## GRIP domain-containing protein (GOLGA4), Cavia porcellus [H0VCK2]

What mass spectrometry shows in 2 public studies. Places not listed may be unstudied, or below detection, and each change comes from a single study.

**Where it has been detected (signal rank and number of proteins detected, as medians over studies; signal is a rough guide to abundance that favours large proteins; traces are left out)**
- choroid — #1200 of 6700 (1 study)
- retina — #1600 of 6600 (1 study)
- sclera — #2100 of 6100 (1 study)

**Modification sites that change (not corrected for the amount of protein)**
- T2124 phosphorylation (XP_013011839.1): aortic constriction plus isoproterenol heart failure vs sham control [left ventricle free wall of guinea pig hearts]: 1.4× higher (n=4)